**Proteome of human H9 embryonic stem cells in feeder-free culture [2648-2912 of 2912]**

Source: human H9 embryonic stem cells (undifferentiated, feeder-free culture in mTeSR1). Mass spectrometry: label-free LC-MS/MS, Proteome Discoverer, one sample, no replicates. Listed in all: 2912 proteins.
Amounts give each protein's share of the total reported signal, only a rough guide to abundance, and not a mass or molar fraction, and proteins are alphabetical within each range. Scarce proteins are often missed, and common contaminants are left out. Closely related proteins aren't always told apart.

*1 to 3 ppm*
* AAGAB, Alpha- and gamma-adaptin-binding protein p34
* ABRACL, Costars family protein ABRACL
* ACTR10, Actin-related protein 10
* ADISSP, Adipose-secreted signaling protein
* ADK, Adenosine kinase
* AEBP1, Adipocyte enhancer-binding protein 1
* ANKRD28, Serine/threonine-protein phosphatase 6 regulatory ankyrin repeat subunit A
* ANXA11, Annexin A11
* ARFGEF1, Brefeldin A-inhibited guanine nucleotide-exchange protein 1
* ARL8A, ADP-ribosylation factor-like protein 8A
* ASS1, Argininosuccinate synthase
* ATAD1, Outer mitochondrial transmembrane helix translocase
* AURKA, Aurora kinase A
* BPNT1, 3'(2'),5'-bisphosphate nucleotidase 1
* BTAF1, TATA-binding protein-associated factor 172
* BUB1B, Mitotic checkpoint serine/threonine-protein kinase BUB1 beta
* C11orf54, Ester hydrolase C11orf54
* CAP2, Adenylyl cyclase-associated protein 2
* CAPNS1, Calpain small subunit 1
* CCDC22, Coiled-coil domain-containing protein 22
* CD59, CD59 glycoprotein
* CDK4, Cyclin-dependent kinase 4
* CERT1, Ceramide transfer protein
* CHD1, Chromodomain-helicase-DNA-binding protein 1
* CHMP5, Charged multivesicular body protein 5
* CMBL, Carboxymethylenebutenolidase homolog
* CNTN2, Contactin-2
* COL2A1, Collagen alpha-1(II) chain
* COPS7A, COP9 signalosome complex subunit 7a
* CRB2, Protein crumbs homolog 2
* CSK, Tyrosine-protein kinase CSK
* CTNNA2, Catenin alpha-2
* CWC15, Spliceosome-associated protein CWC15 homolog
* DERA, Deoxyribose-phosphate aldolase
* DPP7, Dipeptidyl peptidase 2
* DRG2, Developmentally-regulated GTP-binding protein 2
* DST, Dystonin
* DUSP3, Dual specificity protein phosphatase 3
* EHD4, EH domain-containing protein 4
* EIF4E2, Eukaryotic translation initiation factor 4E type 2
* EMILIN1, EMILIN-1
* ENY2, Transcription and mRNA export factor ENY2
* EXTL2, Exostosin-like 2
* FAF1, FAS-associated factor 1
* FAH, Fumarylacetoacetase
* FBLN1, Fibulin-1
* FBXO2, F-box only protein 2
* FLAD1, FAD synthase
* FN1, Fibronectin
* FREM2, FRAS1-related extracellular matrix protein 2
* GALK1, Galactokinase
* GALM, Galactose mutarotase
* GCA, Grancalcin
* GID8, Glucose-induced degradation protein 8 homolog
* GINS3, DNA replication complex GINS protein PSF3
* GINS4, DNA replication complex GINS protein SLD5
* GLUL, Glutamine synthetase
* GMPPB, Mannose-1-phosphate guanylyltransferase catalytic subunit beta
* GPC6, Glypican-6
* GSTM2, Glutathione S-transferase Mu 2
* H1-3, Histone H1.3
* HDAC1, Histone deacetylase 1
* HOOK3, Protein Hook homolog 3
* HS2ST1, Heparan sulfate 2-O-sulfotransferase 1
* HSDL1, Inactive hydroxysteroid dehydrogenase-like protein 1
* HSPA4L, Heat shock 70 kDa protein 4L
* ILK, Scaffold protein ILK
* IRF2BP1, Interferon regulatory factor 2-binding protein 1
* MAP1LC3A, Microtubule-associated protein 1 light chain 3 alpha
* MAP2K1, Dual specificity mitogen-activated protein kinase kinase 1
* MAPRE2, Microtubule-associated protein RP/EB family member 2
* MCL1, Induced myeloid leukemia cell differentiation protein Mcl-1
* MECP2, Methyl-CpG-binding protein 2
* MGA, MAX gene-associated protein
* MINK1, Misshapen-like kinase 1
* MOB4, MOB-like protein phocein
* MORF4L2, Mortality factor 4-like protein 2
* MYL6B, Myosin light chain 6B
* NAGK, N-acetyl-D-glucosamine kinase
* NAV1, Neuron navigator 1
* NCAM1, Neural cell adhesion molecule 1
* NELFB, Negative elongation factor B
* NELL2, Protein kinase C-binding protein NELL2
* NHLRC2, NHL repeat-containing protein 2
* NRBP1, Nuclear receptor-binding protein
* NRP2, Neuropilin-2
* NT5DC1, 5'-nucleotidase domain-containing protein 1
* NUBP2, Cytosolic Fe-S cluster assembly factor NUBP2
* NUDT3, Diphosphoinositol polyphosphate phosphohydrolase 1
* NXN, Nucleoredoxin
* OXSR1, Serine/threonine-protein kinase OSR1
* PAAF1, Proteasomal ATPase-associated factor 1
* PAPOLA, Poly(A) polymerase alpha
* PBX1, Pre-B-cell leukemia transcription factor 1
* PDCD4, Programmed cell death protein 4
* PDE12, 2',5'-phosphodiesterase 12
* PEF1, Peflin
* PEG10, Retrotransposon-derived protein PEG10
* PGM2L1, Glucose 1,6-bisphosphate synthase
* PI4K2A, Phosphatidylinositol 4-kinase type 2-alpha
* PIP4K2B, Phosphatidylinositol 5-phosphate 4-kinase type-2 beta
* PLXNB2, Plexin-B2
* PMVK, Phosphomevalonate kinase
* PPME1, Protein phosphatase methylesterase 1
* PPOX, Protoporphyrinogen oxidase
* PPP2R1B, Serine/threonine-protein phosphatase 2A 65 kDa regulatory subunit A beta isoform
* PRKACB, cAMP-dependent protein kinase catalytic subunit beta
* PTGR1, Prostaglandin reductase 1
* PTK2, Focal adhesion kinase 1
* PTPA, Serine/threonine-protein phosphatase 2A activator
* PTPRF, Receptor-type tyrosine-protein phosphatase F
* RAB25, Ras-related protein Rab-25
* RAB3A, Ras-related protein Rab-3A
* RAB3GAP1, Rab3 GTPase-activating protein catalytic subunit
* RABEP1, Rab GTPase-binding effector protein 1
* RHOC, Rho-related GTP-binding protein RhoC
* RNF181, E3 ubiquitin-protein ligase RNF181
* RNF40, E3 ubiquitin-protein ligase BRE1B
* RPS6KA3, Ribosomal protein S6 kinase alpha-3
* SAMD4B, Protein Smaug homolog 2
* SBDS, Ribosome maturation protein SBDS
* SBNO1, Protein strawberry notch homolog 1
* SCRN2, Secernin-2
* SEC24B, Protein transport protein Sec24B
* SELENBP1, Methanethiol oxidase
* SERPINB6, Serpin B6
* SERPINE2, Glia-derived nexin
* SMAD1, Mothers against decapentaplegic homolog 1
* SMAD9, Mothers against decapentaplegic homolog 9
* SMAP1, Stromal membrane-associated protein 1
* SMYD3, Histone-lysine N-methyltransferase SMYD3
* SPAG9, C-Jun-amino-terminal kinase-interacting protein 4
* SRSF12, Serine/arginine-rich splicing factor 12
* SRSF8, Serine/arginine-rich splicing factor 8
* STK25, Serine/threonine-protein kinase 25
* STX18, Syntaxin-18
* TBC1D4, TBC1 domain family member 4
* TBCC, Tubulin-specific chaperone C
* TCEAL3, Transcription elongation factor A protein-like 3
* THUMPD1, THUMP domain-containing protein 1
* TIPRL, TIP41-like protein
* TRIT1, tRNA dimethylallyltransferase
* TTYH1, Protein tweety homolog 1
* UBA3, NEDD8-activating enzyme E1 catalytic subunit
* UBE3A, Ubiquitin-protein ligase E3A
* UCHL5, Ubiquitin carboxyl-terminal hydrolase isozyme L5
* UNC119B, Protein unc-119 homolog B
* VEZF1, Vascular endothelial zinc finger 1
* VPS4A, Vacuolar protein sorting-associated protein 4A
* WDR54, WD repeat-containing protein 54
* WNT8B, Protein Wnt-8b
* ZNF428, Zinc finger protein 428

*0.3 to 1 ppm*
* ABHD10, Palmitoyl-protein thioesterase ABHD10, mitochondrial
* AFG2A, ATPase family gene 2 protein homolog A
* AHNAK, Neuroblast differentiation-associated protein AHNAK
* AMPD2, AMP deaminase 2
* ANKMY2, Ankyrin repeat and MYND domain-containing protein 2
* ANP32B, Acidic leucine-rich nuclear phosphoprotein 32 family member B
* ARF5, ADP-ribosylation factor 5
* BLVRA, Biliverdin reductase A
* CAND2, Cullin-associated NEDD8-dissociated protein 2
* CCS, Copper chaperone for superoxide dismutase
* CEMIP2, Cell surface hyaluronidase CEMIP2
* CEP41, Centrosomal protein of 41 kDa
* CFL2, Cofilin-2
* CIAO1, Probable cytosolic iron-sulfur protein assembly protein CIAO1
* CLASP2, CLIP-associating protein 2
* CLIP2, CAP-Gly domain-containing linker protein 2
* CNOT3, CCR4-NOT transcription complex subunit 3
* COL5A1, Collagen alpha-1(V) chain
* CPT1A, Carnitine O-palmitoyltransferase 1, liver isoform
* DDX19B, ATP-dependent RNA helicase DDX19B
* DIAPH1, Protein diaphanous homolog 1
* DIS3L2, DIS3-like exonuclease 2
* DLGAP4, Disks large-associated protein 4
* DNAAF5, Dynein axonemal assembly factor 5
* FMR1, Fragile X messenger ribonucleoprotein 1
* FOXK1, Forkhead box protein K1
* GFPT2, Glutamine--fructose-6-phosphate aminotransferase [isomerizing] 2
* GGPS1, Geranylgeranyl pyrophosphate synthase
* GMPR2, GMP reductase 2
* GOLGA3, Golgin subfamily A member 3
* GUF1, Translation factor GUF1, mitochondrial
* HS1BP3, HCLS1-binding protein 3
* HTT, Huntingtin
* ITGA5, Integrin alpha-5
* KIF15, Kinesin-like protein KIF15
* KLC4, Kinesin light chain 4
* LAMA5, Laminin subunit alpha-5
* LZTFL1, Leucine zipper transcription factor-like protein 1
* MAPT, Microtubule-associated protein tau
* MOB1B, MOB kinase activator 1B
* MRC2, C-type mannose receptor 2
* MSI2, RNA-binding protein Musashi homolog 2
* MYOF, Myoferlin
* NAPRT, Nicotinate phosphoribosyltransferase
* NCBP1, Nuclear cap-binding protein subunit 1
* NOVA1, RNA-binding protein Nova-1
* NQO1, NAD(P)H dehydrogenase [quinone] 1
* NUDT10, Diphosphoinositol polyphosphate phosphohydrolase 3-alpha
* NUDT11, Diphosphoinositol polyphosphate phosphohydrolase 3-beta
* NUDT4, Diphosphoinositol polyphosphate phosphohydrolase 2
* PABPC3, Polyadenylate-binding protein 3
* PBK, Lymphokine-activated killer T-cell-originated protein kinase
* PLCD1, 1-phosphatidylinositol 4,5-bisphosphate phosphodiesterase delta-1
* PRPSAP1, Phosphoribosyl pyrophosphate synthase-associated protein 1
* PTPRD, Receptor-type tyrosine-protein phosphatase delta
* PXN, Paxillin
* QRICH1, Transcriptional regulator QRICH1
* RAB4A, Ras-related protein Rab-4A
* RAP1GDS1, Rap1 GTPase-GDP dissociation stimulator 1
* RECQL, ATP-dependent DNA helicase Q1
* RPL26L1, Ribosomal protein uL24-like
* RTCA, RNA 3'-terminal phosphate cyclase
* RTL8C, Retrotransposon Gag-like protein 8C
* RUFY3, Protein RUFY3
* SDSL, Serine dehydratase-like
* SEPTIN8, Septin-8
* SKIC3, Superkiller complex protein 3
* SMARCAD1, SWI/SNF-related matrix-associated actin-dependent regulator of chromatin subfamily A containing DEAD/H box 1
* SNCA, Alpha-synuclein
* SOX3, Transcription factor SOX-3
* SP100, Nuclear autoantigen Sp-100
* SSNA1, Microtubule nucleation factor SSNA1
* STRN4, Striatin-4
* TCEAL4, Transcription elongation factor A protein-like 4
* TRIM2, Tripartite motif-containing protein 2
* TTC5, Tetratricopeptide repeat protein 5
* UAP1, UDP-N-acetylhexosamine pyrophosphorylase
* UBA6, Ubiquitin-like modifier-activating enzyme 6
* VPS36, Vacuolar protein-sorting-associated protein 36
* VWA1, von Willebrand factor A domain-containing protein 1
* VWA5A, von Willebrand factor A domain-containing protein 5A
* WASHC3, WASH complex subunit 3
* WRNIP1, ATPase WRNIP1
* XPOT, Exportin-T
* ZC2HC1A, Zinc finger C2HC domain-containing protein 1A
* ZNF579, Zinc finger protein 579
* ZNG1F, Zinc-regulated GTPase metalloprotein activator 1F

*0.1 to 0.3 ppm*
* AACS, Acetoacetyl-CoA synthetase
* CRYM, Ketimine reductase mu-crystallin
* CYFIP2, Cytoplasmic FMR1-interacting protein 2
* DCTN6, Dynactin subunit 6
* DHX57, Putative ATP-dependent RNA helicase DHX57
* DNM1, Dynamin-1
* GSK3A, Glycogen synthase kinase-3 alpha
* H2BC26, Histone H2B type 3-B
* HPF1, Histone PARylation factor 1
* LAMA4, Laminin subunit alpha-4
* MAP1A, Microtubule-associated protein 1A
* MTCL3, Microtubule cross-linking factor 3
* MXRA5, Matrix-remodeling-associated protein 5
* PACS1, Phosphofurin acidic cluster sorting protein 1
* PDCL, Phosducin-like protein
* PPP6R3, Serine/threonine-protein phosphatase 6 regulatory subunit 3
* RHOB, Rho-related GTP-binding protein RhoB
* RPAP1, RNA polymerase II-associated protein 1
* RPUSD2, Pseudouridylate synthase RPUSD2
* SIAE, Sialate O-acetylesterase
* SLIT2, Slit homolog 2 protein
* STMN2, Stathmin-2
* TBC1D13, TBC1 domain family member 13
* UBE2C, Ubiquitin-conjugating enzyme E2 C
* UBE4B, Ubiquitin conjugation factor E4 B
* VPS25, Vacuolar protein-sorting-associated protein 25